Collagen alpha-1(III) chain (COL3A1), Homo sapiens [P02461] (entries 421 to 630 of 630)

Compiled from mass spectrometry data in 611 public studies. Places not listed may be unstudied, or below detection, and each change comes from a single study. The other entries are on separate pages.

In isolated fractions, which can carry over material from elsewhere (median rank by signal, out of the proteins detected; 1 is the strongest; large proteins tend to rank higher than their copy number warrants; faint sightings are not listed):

* PANC-1 cells, extracellular vesicles [#630 of 2500 (1 study)]
* trophectoderm stem cells, nanovesicles [#580 of 2100 (1 study)]
* colorectal cancer organoids, culture medium [#800 of 3700 (1 study)]
* glioblastoma cells, mitochondria-associated membranes [#1500 of 7500 (1 study)]
* angular gyrus, sarkosyl-insoluble fraction [#1600 of 7500 (1 study)]
* foreskin fibroblasts, cytoplasm [#1600 of 5900 (1 study)]
* metastatic melanoma tissue, extracellular vesicles [#1800 of 6000 (1 study)]

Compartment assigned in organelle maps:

* endoplasmic reticulum (UniProt gives secreted and extracellular space) [MRC-5 cells, HFFF2 cells, SGBS adipocytes]

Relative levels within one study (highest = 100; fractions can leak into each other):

* bone cancer cell lines 100, autonomic ganglia cancer cell lines 58, soft tissue cancer cell lines 51, central nervous system cancer cell lines 39, down to upper aerodigestive tract cancer cell lines 13
* MDA-MB-157 cells 100, SUM149PT cells 13, MCF7 cells 7, HCC1143 cells 7, down to T47D cells 6
* BT-549 cells 100, HCC2157 cells 11, MDA-MB-453 cells 11, HCC1937 cells 11, down to MDA-MB-468 cells 10
* hepatic stellate cells 100, liver sinusoidal endothelial cells 4, Kupffer cells 1
* foreskin fibroblasts 100, embryoid bodies 84, induced pluripotent stem cells 11
* foreskin fibroblasts 100, embryoid bodies 22, embryonic stem cells 17
* foreskin fibroblasts 100, embryoid bodies 33, embryonic stem cells 19
* Kasumi-10 cells 100, DND-41 cells 55, PF-382 cells 49, COG-LL-317 cells 45, down to MOLT-4 cells 5
* fibroblastic foci 100, mature scar 54, lung alveoli 16
* iPSC-derived endothelial cells 100
* SK-N-AS cells 100, HEK293T cells 39, Jurkat cells 22, CAL-33 cells 20
* skull 100, pelvis 3, vertebra 3
* SNU-182 cells 100, HLF cells 6, SNU-387 cells 3, PH5CH hepatocytes 1, down to PLC/PRF/5 cells 1
* cancer-associated fibroblasts culture medium 100, colorectal cancer cell lines culture medium 8, lung cancer cell lines culture medium 7, pancreatic cancer cell lines culture medium 6
* SNU-182 cells 100, HLF cells 6, SNU-387 cells 3, PH5CH cells 1, down to PLC/PRF/5 cells 1
* pancreatic stellate cells 100
* KURAMOCHI cells 100, A2780 cells 17
* gastric tumor stroma 100, gastric tumor tissue immune cells 24, gastric tumor tissue 2
* BT-549 cells 100, MCF10A cells 4, MDA-MB-231 cells 3
* fractions of MDA-MB-231 cells: large extracellular vesicles 100, small extracellular vesicles 25

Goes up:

* 6 Gy irradiation (48 h) vs untreated, in PBRM1 knockout cells, in human 1BR3-hTERT immortalized fibroblasts: 2.1-fold (n=2)
* doxycycline-induced EWSR1-FLI1 knockdown vs untreated, in human A673 Ewing sarcoma cells with doxycycline-inducible EWSR1-FLI1 shRNA: 4-fold (n=3)
* inflammatory cytokines (TNF-alpha, IL-6, sIL-6R) vs untreated, in culture medium of human articular cartilage explants: 33-fold (n=3, technical repeats)
* osteogenic induction for 14 days vs growth medium (day 0), mock control cells, in human ASC/TERT1 adipose-derived mesenchymal stem cells carrying an empty vector: 1.9-fold (n=3)
* osteogenic induction for 14 days vs growth medium (day 0), control shRNA cells, in human ASC/TERT1 adipose-derived mesenchymal stem cells carrying a control shRNA vector: 1.6-fold (n=3)
* HIV-1 and SARS-CoV-2 co-infection vs mock, in primary human brain astrocytes cultured from healthy cortical tissue: 1.8-fold (n=3)
* adipogenic differentiation (14 days) vs undifferentiated, in human bone marrow-derived mesenchymal stromal cells expanded in culture: 4-fold (n=5)
* active MSC-EV preparations vs platelet lysate EV control, in extracellular vesicles from conditioned medium of human bone marrow mesenchymal stromal cells vs extracellular vesicles prepared from unconditioned platelet lysate-supplemented culture medium: 8.2-fold (n=3)
* triple-negative breast tumor vs matched adjacent non-tumor tissue, in surgically resected breast tissue from patients with triple-negative breast cancer: 1.6-fold (n=9)
* BT-549 triple-negative breast cancer cells vs non-tumorigenic MCF-10A cells, in human BT-549 breast cancer cells vs human MCF-10A breast epithelial cells: 26-fold (n=9)
* hESC-macrophage engraftment vs no macrophages, day 3, in engineered cardiac microtissues from human embryonic stem cell-derived cardiomyocytes and fibroblasts: 1.6-fold (n=7)
* hESC-macrophage engraftment vs no macrophages, day 14, in engineered cardiac microtissues from human embryonic stem cell-derived cardiomyocytes and fibroblasts: 1.6-fold (n=9)
* development group (neonates and infants) vs children and adults, in brain microvessels isolated from post-mortem human cortex: 3.9-fold (n=10)
* day 25 vs day 0 of differentiation, in human cerebral organoids derived from stem cells: 2.2-fold (n=4)
* day 43 vs day 0 of differentiation, in human cerebral organoids derived from stem cells: 3.1-fold (n=4)
* doxycycline-induced EWSR1-FLI1 knockdown vs untreated, in human CHLA-10 Ewing sarcoma cells with doxycycline-inducible EWSR1-FLI1 shRNA: 2.4-fold (n=3)
* colorectal cancer vs adenoma, in colorectal carcinoma tissue vs colorectal adenoma tissue: 3.9-fold (n=30)
* wild-type anastellin (30 µM, 24 h) vs untreated, in conditioned basal media from primary human coronary artery smooth muscle cells: 2.1-fold (n=3)
* L37AY40A mutant anastellin (30 µM, 24 h) vs untreated, in conditioned basal media from primary human coronary artery smooth muscle cells: 4.3-fold (n=3)
* embryoid bodies vs iPSCs, in embryoid bodies differentiated from human hi12 iPSCs vs human hi12 induced pluripotent stem cells: 6-fold (n=3)
* embryoid body differentiation vs undifferentiated stem cells, in embryoid bodies differentiated from human HS980 embryonic stem cells vs human HS980 embryonic stem cells: 1.7-fold (n=3)
* doxycycline-induced EWSR1-FLI1 knockdown vs untreated, in human EW-22 Ewing sarcoma cells with doxycycline-inducible EWSR1-FLI1 shRNA: 4.8-fold (n=3)
* TGFB1 (10 ng/mL, 48 h) vs untreated, in human HCCLM3 hepatocellular carcinoma cells: quantified only in TGFB1 (n=3)
* CD44 siRNA knockdown vs control, in human Hs578T breast cancer cells: 2-fold (n=3)
* DMAG-17 (3 days) vs untreated, in proliferative early-passage human IMR90 lung fibroblasts: 2.7-fold (n=3)
* day 60 vs day 5 of maturation, wild type, in human iPSC-derived cardiomyocytes: quantified only in WT day 60 flat (n=3)
* iPSC-derived endothelial cells (day 21) vs undifferentiated iPSCs, in human iPSC-derived endothelial cells vs human induced pluripotent stem cells: quantified only in iEC (n=3)
* day 17 of differentiation vs day 0, in human induced pluripotent stem cells differentiated into keratinocytes in culture: 7.3-fold (n=5)
* day 34 vs day 22 of differentiation, in kidney organoids differentiated from human induced pluripotent stem cells: 16-fold (n=3)
* differentiation day 1 (24 h) vs proliferating myoblasts (day -1), in immortalized human KM155C25 skeletal muscle satellite cells: 1.5-fold (n=3)
* differentiation day 2 (48 h) vs proliferating myoblasts (day -1), in immortalized human KM155C25 skeletal muscle satellite cells: 2.4-fold (n=3)
* differentiation day 3 (72 h) vs proliferating myoblasts (day -1), in immortalized human KM155C25 skeletal muscle satellite cells: 2.5-fold (n=3)
* differentiation day 4 (96 h) vs proliferating myoblasts (day -1), in immortalized human KM155C25 skeletal muscle satellite cells: 2.2-fold (n=3)
* aortic valve stenosis vs mitral valve regurgitation, in left ventricular myocardial tissue of human adults: 2.8-fold (n=17)
* severe alcohol-related hepatitis vs healthy liver, in RIPA-soluble protein fraction of human liver tissue: 8-fold (n=11)
* alcohol-related cirrhosis vs healthy liver, in RIPA-soluble protein fraction of human liver tissue: 4.7-fold (n=11)
* severe alcohol-related hepatitis vs healthy liver, in RIPA-insoluble protein fraction of human liver tissue: 5.6-fold (n=11)
* lung tumor vs normal tumor-adjacent tissue, in lung tissue of non-small cell lung cancer patients: 3-fold (n=25)
* fibrotic uninvolved airways vs non-fibrotic control airways, in airway cells laser-microdissected from human lung tissue sections: quantified only in Fibrotic uninvolved (n=6)
* A-83-01 vs no inhibitor, both with TGFb, in human LX2 hepatic stellate cells: 2.4-fold (n=3)
* TGF-β1 vs untreated, in conditioned medium of human LX-2 hepatic stellate cell line: 1.6-fold (n=4)
* co-culture with neural progenitor cells vs spheroids alone, in human MCF-7 breast cancer cells FACS-sorted from 3D spheroids: 1.5-fold (n=4)
* talazoparib (50 nM, 48 h) vs DMSO, in human MEL202 uveal melanoma cells with SF3B1 R625G mutation: 1.7-fold (n=3)
* day 2 vs day 0 of adipogenic induction, no inhibitor, in human mesenchymal stem cells during induced adipogenic differentiation: 1.7-fold (n=3)
* doxycycline-induced EWSR1-FLI1 knockdown vs untreated, in human MHH-ES-1 Ewing sarcoma cells with doxycycline-inducible EWSR1-FLI1 shRNA: 3.5-fold (n=3)
* MMP15 siRNA vs control siRNA, in conditioned medium of human MIA PaCa-2 cells: 2.9-fold (n=3)
* day 10 vs day 1 of differentiation, without IGF1, in primary human myotubes differentiated in culture from skeletal muscle myoblasts in serum-free medium: 1.9-fold (n=4)
* day 10 vs day 1 of differentiation, with IGF1, in primary human myotubes differentiated in culture from skeletal muscle myoblasts in serum-free medium: 4.6-fold (n=4)
* wheldone (1 µM, 24 h) vs DMSO, in human OV231 ovarian cancer cells: 2-fold (n=3)
* BCL2 inhibitor (72 h) vs DMSO, in human high-grade serous ovarian cancer cells: 2.6-fold (n=3)
* Dupuytren's cord vs normal palmar fascia, in human palmar fascia tissue explants: 2.8-fold (n=4)
* Dupuytren's nodule vs normal palmar fascia, in human palmar fascia tissue explants: 3.2-fold (n=4)
* pancreatic ductal adenocarcinoma vs normal, in formalin-fixed paraffin-embedded pancreas tissue from people: quantified only in ductal adenocarcinoma (n=9)
* STAU1 knockdown vs control, in human RD embryonal rhabdomyosarcoma cells: 3.5-fold (n=3)
* doxycycline-induced EWSR1-FLI1 knockdown vs untreated, in human RD-ES Ewing sarcoma cells with doxycycline-inducible EWSR1-FLI1 shRNA: 2.3-fold (n=3)
* BCH-HSP-C01 vs DMSO vehicle, in AP4B1 wild type cells, in retinoic acid-differentiated human SH-SY5Y neuroblastoma cells: 4.8-fold (n=6)
* differentiated vs undifferentiated, wild type, in human SH-SY5Y neuroblastoma cells: 3-fold (n=3)
* long-term endurance training vs untrained, in women, in vastus lateralis skeletal muscle of adult women: 1.7-fold (n=8)
* doxycycline-induced EWSR1-FLI1 knockdown vs untreated, in human SK-ES-1 Ewing sarcoma cells with doxycycline-inducible EWSR1-FLI1 shRNA: 3.9-fold (n=3)
* hypoxia vs normoxia, both at pH 7.4, in human SW1222 colorectal cancer cells: 1.7-fold (n=3)
* hypoxia vs normoxia, both at pH 6.4, in human SW1222 colorectal cancer cells: 1.6-fold (n=3)
* Sertoli cell only syndrome vs obstructive azoospermia with normal spermatogenesis, in formalin-fixed paraffin-embedded testis biopsies from men with azoospermia: 2.9-fold (n=9)
* MVA infection (12 h) vs mock-infected (12 h), in PMA-differentiated human THP-1 macrophages: 3.2-fold (n=2)
* MVA infection with cytosine arabinoside (12 h) vs mock-infected (12 h), in PMA-differentiated human THP-1 macrophages: 3.5-fold (n=2)
* PMA-differentiated M0 macrophages vs undifferentiated THP-1 monocytes, in PMA-differentiated human THP-1 macrophages vs human THP-1 cells: 2.3-fold (n=3)
* tRNALeu(TAA) transfection vs no tRNA, both with 100 nM camptothecin, in human TOV-112D ovarian cancer cells treated with transfection reagent: 1.9-fold (n=3)
* CKD stage 5 vs healthy controls, in urine of adult people: 2.5-fold (n=6)
* recipients 4 weeks after transplantation vs donors before transplantation, in urine of people in living kidney transplantation: 2.3-fold (n=23)
* fibroid vs myometrium, in uterine fibroid tissue from women undergoing surgery vs uterine myometrium tissue from women undergoing surgery for uterine fibroids: 2.1-fold (n=39)
* osteoblastic vs osteolytic prostate cancer bone metastasis, in decalcified lumbar vertebral cancellous bone from human cadavers: 1.6-fold (n=14)

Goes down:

* A. baumannii outer membrane vesicles (100 μg/ml, 3 h) vs PBS, in human A549 lung epithelial cells: 3.5-fold (n=5)
* HSL siRNA knockdown vs control GFP siRNA, in conditioned medium of human adipocytes differentiated in culture from adipose-derived stem cells: 1.6-fold (n=8)
* adrenocortical tumour vs normal adrenal tissue, in adrenal gland tissue from children: 3.1-fold (n=32)
* nsp15 H235A EndoU mutant vs wild-type SARS-CoV-2 (72 h), in human stem cell-derived lung alveolar type II epithelial cells: 2.3-fold (n=3)
* nsp15 K290A EndoU mutant vs wild-type SARS-CoV-2 (72 h), in human stem cell-derived lung alveolar type II epithelial cells: 3.2-fold (n=3)
* about 26 weeks vs about 20 weeks of gestation, in albumin-depleted amniotic fluid from pregnant women: 2.7-fold (n=7)
* about 31-33 weeks vs about 20 weeks of gestation, in albumin-depleted amniotic fluid from pregnant women: 3-fold (n=7)
* term vs second trimester gestation, in extracellular vesicles isolated from human amniotic fluid: 2.1-fold (n=6)
* CHIR99021 vs untreated, in concentrated conditioned medium of human bone marrow-derived multipotent stromal cells cultured in serum-free medium: 2.1-fold (n=4)
* CHIR99021 plus IFN-gamma vs untreated, in concentrated conditioned medium of human bone marrow-derived multipotent stromal cells cultured in serum-free medium: 2.6-fold (n=4)
* CHIR99021 plus IFN-gamma vs IFN-gamma alone, in concentrated conditioned medium of human bone marrow-derived multipotent stromal cells cultured in serum-free medium: 2.2-fold (n=4)
* anoxia vs 20% oxygen, in cultured human bone marrow mesenchymal stem cells: 7.9-fold (n=3)
* ischemia vs 20% oxygen, in cultured human bone marrow mesenchymal stem cells: 15-fold (n=3)
* ulipristal acetate (12 weeks) vs before treatment, in laser-capture microdissected lobular epithelium and peri-lobular stroma from breast tissue of premenopausal women: 2.1-fold (n=4)
* subarachnoid hemorrhage vs control, in cerebrospinal fluid from human patients: 2.1-fold (n=4)
* doxycycline-induced EWSR1-ERG knockdown vs untreated, in human CHLA-25 Ewing sarcoma cells with doxycycline-inducible EWSR1-ERG shRNA: 1.9-fold (n=3)
* colon tumour vs non-tumour mucosa, in extracellular vesicles isolated from the interstitium of human colon tissue: 4.3-fold (n=10)
* colorectal cancer tumor vs adjacent normal tissue, in colon tissue from colorectal cancer patients: 2.1-fold (n=45)
* Plasmax vs DMEM culture medium, in human CRL-1620 brain cancer cells: 2-fold (n=3)
* P2 + P5 peptides vs untreated, in secreted proteins in serum-free culture supernatant of primary human dermal fibroblasts: 12-fold (n=3)
* rosiglitazone vs solvent control, in adipocytes differentiated in culture from stromal vascular fraction cells of human subcutaneous adipose tissue: 2.5-fold (n=7)
* 10 uM niclosamide vs DMSO, in human foreskin fibroblasts (HFF): 2.2-fold (n=3, technical repeats)
* HCMV infection (48 h) vs mock, in wild-type cells, in human HFF-1 foreskin fibroblasts: 31-fold (n=4)
* HCMV infection (72 h) vs mock, in wild-type cells, in human HFF-1 foreskin fibroblasts: 34-fold (n=4)
* HCMV infection (48 h) vs mock, in ZAP knockout cells, in human HFF-1 foreskin fibroblasts: 89-fold (n=4)
* HCMV infection (72 h) vs mock, in ZAP knockout cells, in human HFF-1 foreskin fibroblasts: 140-fold (n=4)
* monkeypox virus infection (24 h) vs mock infection (24 h), in human HFF-1 foreskin fibroblast cells: quantified only in mock 24 h (n=5)
* vaccinia virus 6 h vs 18 h mock, in human HFFF-TERT fibroblasts: 1.7-fold (n=3)
* vaccinia virus 8 h vs 18 h mock, in human HFFF-TERT fibroblasts: 1.9-fold (n=3)
* vaccinia virus 12 h vs 18 h mock, in human HFFF-TERT fibroblasts: 2.7-fold (n=3)
* vaccinia virus 18 h vs 18 h mock, in human HFFF-TERT fibroblasts: 3.6-fold (n=3)
* MVA infection (4 h) vs mock-infected, in human HFFF-TERT telomerase-immortalised foreskin fibroblasts: 1.7-fold (n=2)
* MVA infection (8 h) vs mock-infected, in human HFFF-TERT telomerase-immortalised foreskin fibroblasts: 2.6-fold (n=2)
* MVA infection (12 h) vs mock-infected, in human HFFF-TERT telomerase-immortalised foreskin fibroblasts: 3.4-fold (n=2)
* MVA infection (18 h) vs mock-infected, in human HFFF-TERT telomerase-immortalised foreskin fibroblasts: 3-fold (n=2); this study has 2 more such comparisons
* Inflachromene (5 days) vs untreated, in proliferative early-passage human IMR90 lung fibroblasts: 2.7-fold (n=3)
* 8 uM Bortezomib (4 h) vs untreated, proliferative cells, in human IMR90 lung fibroblasts: 1.9-fold (n=4)
* 8 uM Bortezomib (4 h) vs untreated, senescent cells, in human IMR90 lung fibroblasts: 2.3-fold (n=4)
* iPSC 201B7 vs parental dermal fibroblasts, in human induced pluripotent stem cells 201B7 vs human dermal fibroblasts HDF1388 in culture: quantified only in Fibroblasts (n=3)
* IFNγ plus LPS (48 h) vs untreated, in macrophages differentiated from human induced pluripotent stem cells: 3.2-fold (n=3)
* IFNγ plus LPS vs IL-4 (48 h), in macrophages differentiated from human induced pluripotent stem cells: 3.8-fold (n=3)
* PUM2 siRNA vs non-targeting siRNA, in human KGN granulosa tumor cells: 3.5-fold (n=3)
* 25% cell-free amniotic fluid vs serum-free medium alone, in human LX2 hepatic stellate cells: 2.6-fold (n=3)
* cisplatin-resistant vs cisplatin-sensitive, in human MDA-MB-231 triple-negative breast cancer cells: 2.1-fold (n=3)
* palbociclib (7 days) vs DMSO, in serum-free culture medium of human MDA-MB-231 breast cancer cells: 1.6-fold (n=3)
* PMA vs untreated, in human MO3.13 oligodendroglial cell line: 10-fold (n=3)
* IGF1 supplementation vs none, day 1 of differentiation, in primary human myotubes differentiated in culture from skeletal muscle myoblasts in serum-free medium: 2.2-fold (n=4)
* IFN-γ (48 h) vs no IFN-γ, both with negative control siRNA, in human NCI-H1944 lung adenocarcinoma cells: 1.5-fold (n=3)
* SHP099 vs DMSO, in conditioned medium of human pancreatic stellate cells: 1.6-fold (n=3)
* 12 h after enzymatic dissociation vs undissociated monolayer, in human induced pluripotent stem cell-derived retinal pigment epithelium monolayers: 1.6-fold (n=3)
* 48 h after enzymatic dissociation vs undissociated monolayer, in human induced pluripotent stem cell-derived retinal pigment epithelium monolayers: 1.4-fold (n=3)
* rosiglitazone vs DMSO (4 days), in in vitro differentiated human SGBS adipocytes: 2.3-fold (n=4)
* 10 µM AKR1C1 inhibitor vs DMSO (4 days), in in vitro differentiated human SGBS adipocytes: 1.5-fold (n=4)
* 10 µM TBBPA vs DMSO (4 days), in in vitro differentiated human SGBS adipocytes: 3.3-fold (n=4)
* 10 µM TBBPS vs DMSO (4 days), in in vitro differentiated human SGBS adipocytes: 2.2-fold (n=4); this study has 6 more such comparisons
* FT671 vs DMSO, undifferentiated, in human SH-SY5Y neuroblastoma cells: 1.7-fold (n=3)
* retinoic acid then retinoic acid plus TPA in 10% FBS for 6 days vs undifferentiated, in human SH-SY5Y neuroblastoma cells: 7.8-fold (n=3)
* retinoic acid then retinoic acid plus TPA in 3% FBS for 6 days vs undifferentiated, in human SH-SY5Y neuroblastoma cells: 5.8-fold (n=3)
* differentiation for 10 days vs undifferentiated, wild type, in human SH-SY5Y neuroblastoma cells: 1.9-fold (n=3)
* psoriatic lesional skin vs healthy skin, in skin biopsies of human volunteers and psoriasis patients: 5.5-fold (n=5)
* 2 days after wounding vs 1 day after wounding, in full-thickness skin biopsies from leg wounds of healthy older adults: 2.1-fold (n=14)
* 7 days after wounding vs 1 day after wounding, in full-thickness skin biopsies from leg wounds of healthy older adults: 2.5-fold (n=14)
* Japanese encephalitis virus infection vs mock, in human SK-N-SH neuroblastoma cells: 6.1-fold (n=3)
* West Nile virus infection vs mock, in human SK-N-SH neuroblastoma cells: 2.4-fold (n=3)
* TNF plus cycloheximide (24 h) vs before treatment, in culture supernatant of human THP-1 cells: 3.2-fold (n=4)
* H2O2 (20 min) vs untreated, in chromatin fraction of human U2OS cells: 1.7-fold (n=4)
* H2O2 (60 min) vs untreated, in chromatin fraction of human U2OS cells: 2.9-fold (n=4)
* 1 mM glyoxal (48 h) vs untreated, in primary human umbilical vein endothelial cells (HUVEC): 2.5-fold (n=4)
* TBXT-inhibiting DARPin D4 vs control DARPin E3_5, both with non-targeting sgRNA, in human UM-Chor1 chordoma cells expressing Cas9: quantified only in control (n=3)
* reconditioning with whole blood vs decellularized, in tissue-engineered human veins: 1.6-fold (n=15)
* miR-141 overexpression vs scrambled control, in human WPMY-1 prostate stromal cells: 9.5-fold (n=3)

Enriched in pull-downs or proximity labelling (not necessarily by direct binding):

* guanidine-extracted ECM-enriched fraction vs tissue lysis buffer soluble fraction, in engineered vascular tissues (fibrin-based 3D hydrogels) from primary human aortic smooth muscle cells, deglycosylated: 7.6-fold (n=7)
* miniTurbo-NEDD4-1 proximity labeling vs miniTurbo alone, in streptavidin pull-downs of biotinylated proteins from human T-REx Flp-In HEK293 cells expressing Flag-miniTurbo: quantified only in NEDD4-1 bait (n=2)
* IFNAR1-TurboID vs Lyn11-GFP-TurboID, no IFN-α2, in streptavidin pull-downs of biotinylated proteins from human MRC-5/hTERT lung fibroblasts expressing TurboID fusions: 14-fold (n=2)
* IFNAR1-TurboID vs Lyn11-GFP-TurboID, both with IFN-α2 for 20 min, in streptavidin pull-downs of biotinylated proteins from human MRC-5/hTERT lung fibroblasts expressing TurboID fusions: 11-fold (n=3)
* IFNAR1-TurboID vs Lyn11-GFP-TurboID, both with IFN-α2 for 60 min, in streptavidin pull-downs of biotinylated proteins from human MRC-5/hTERT lung fibroblasts expressing TurboID fusions: 15-fold (n=3)
* TYK2-TurboID vs TurboID-GFP-NES, both with IFN-α2 for 120 min, in streptavidin pull-downs of biotinylated proteins from human MRC-5/hTERT lung fibroblasts expressing TurboID fusions: 3.9-fold (n=3)

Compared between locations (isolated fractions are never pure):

* amniotic mesenchymal stem cell medium vs amniotic epithelial cell medium, in Homo sapiens culture medium: 13-fold higher (n=3)
* EV-rich SEC fraction vs bulk protein SEC fraction, in Homo sapiens ascites: 35-fold higher (n=12)
* CAF secretome vs colorectal cancer cell secretome, in Homo sapiens culture medium: 11-fold higher (n=9)
* cancer-associated fibroblasts vs cancer cell lines, in Homo sapiens: 77-fold higher (n=3)
* P1 subpopulation vs unfractionated bulk sEVs, in Homo sapiens cardiac progenitor cells extracellular vesicles: 50-fold lower (n=4)
* P2 subpopulation vs unfractionated bulk sEVs, in Homo sapiens cardiac progenitor cells extracellular vesicles: 2.3-fold higher (n=4)
* P3 subpopulation vs unfractionated bulk sEVs, in Homo sapiens cardiac progenitor cells extracellular vesicles: 4.2-fold lower (n=4)
* P1 vs P2 subpopulation, in small extracellular vesicles from human cardiac progenitor cell cultures, SEC-separated: 100-fold lower (n=4)
* P3 vs P2 subpopulation, in small extracellular vesicles from human cardiac progenitor cell cultures, SEC-separated: 9.8-fold lower (n=4)
* DCX-YFP high vs DCX-YFP negative cells, time point 1, in FACS-sorted cells from human cerebral organoids carrying a DCX-YFP reporter: 10-fold lower (n=3)
* epithelium overlying fibroblastic foci vs IPF alveoli, in laser-capture microdissected formalin-fixed lung tissue from humans: 2.5-fold lower (n=11)
* FOXJ1-positive vs FOXJ1-negative epithelium, in laser-microdissected epithelial cells from human fallopian tube lesions and high-grade serous carcinoma: 2-fold lower (n=25)
* fibroblastic focus vs adjacent alveoli, in Homo sapiens: 6.4-fold higher (n=6)
* fibroblastic foci vs IPF alveoli, in laser-capture microdissected formalin-fixed lung tissue from humans: 11-fold higher (n=12)
* fibroblasts vs iPSCs, in Homo sapiens: 7.6-fold higher (n=3)
* foreskin fibroblasts vs H9 embryonic stem cells, in Homo sapiens: 6-fold higher (n=3)
* foreskin fibroblasts vs HS980 embryonic stem cells, in Homo sapiens: 5.1-fold higher (n=3)
* nuclear vs cytoplasmic fraction, mock-infected, in Homo sapiens foreskin fibroblasts: 1.5-fold lower (n=3)
* tumor cell regions vs cancer-associated fibroblast regions, in Homo sapiens: 42-fold lower (n=3)
* hepatic stellate cells vs hepatocytes, in Homo sapiens: quantified only in Stellate cells (n=3)
* KURAMOCHI vs OVSAHO cells, in Homo sapiens: quantified only in KURAMOCHI (n=6)
* KURAMOCHI vs NIHOVCAR3 cells, in Homo sapiens: quantified only in KURAMOCHI (n=6)
* KURAMOCHI vs CAOV3 cells, in Homo sapiens: 3.6-fold higher (n=6)
* blood vessels vs alveoli, in laser-microdissected formalin-fixed paraffin-embedded lung sections from people with idiopathic pulmonary fibrosis: 5.1-fold higher (n=3)
* extracellular vesicle fraction vs soluble factor fraction, in serum-free conditioned medium of human MRC5 lung fibroblasts: 8.2-fold higher (n=5)
* islets vs exocrine tissue, non-pregnant, in Homo sapiens: 1.8-fold lower (n=6)
* stroma vs tumor epithelium, in Homo sapiens: 12-fold higher (n=15)
* PC3 vs 22RV1 cells, both vehicle controls in full medium, in Homo sapiens: 2.7-fold lower (n=2)
* skull vs pelvis, in Homo sapiens: 24-fold higher (n=15)
* skull vs vertebra, in Homo sapiens: 20-fold higher (n=15)
* tumor cell compartment vs stroma compartment, primary tumor, in Homo sapiens: 14-fold lower (n=12)
* subacromial bursa vs supraspinatus tendon, in Homo sapiens: 2.1-fold lower (n=7)
* fibroblast-like synoviocytes vs mesenchymal stromal cells, in Homo sapiens: 3.2-fold lower (n=5)
* extracellular vesicles vs whole cell lysate, in Homo sapiens trophectoderm stem cells: 1.9-fold lower (n=6)
* visceral vs subcutaneous adipose tissue, in Homo sapiens: 8.5-fold lower (n=32)